## Carboxypeptidase (si:ch211-122f10.4), Danio rerio

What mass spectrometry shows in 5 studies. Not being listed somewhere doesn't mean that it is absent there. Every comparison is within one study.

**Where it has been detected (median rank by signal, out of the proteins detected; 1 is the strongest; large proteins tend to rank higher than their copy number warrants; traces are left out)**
gastrointestinal tract; rank 180 of 1700 (1 study)
PAC2 cells; rank 3100 of 6400 (1 study)
larva; rank 3100 of 6000 (1 study)
embryo; rank 4100 of 7700 (1 study)
liver; rank 3500 of 5200 (1 study)

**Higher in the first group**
day 14 (stationary phase) vs day 8 (exponential phase), in zebrafish PAC2 embryonic cell line cultured cells: 1.8-fold (n=4)
day 28 (late stationary phase) vs day 4 (early exponential phase), in zebrafish PAC2 embryonic cell line cultured cells: 2.6-fold (n=3)
day 18 (early stationary phase) vs day 7 (mid-exponential phase), in zebrafish PAC2 embryonic cell line cultured cells: 2-fold (n=3)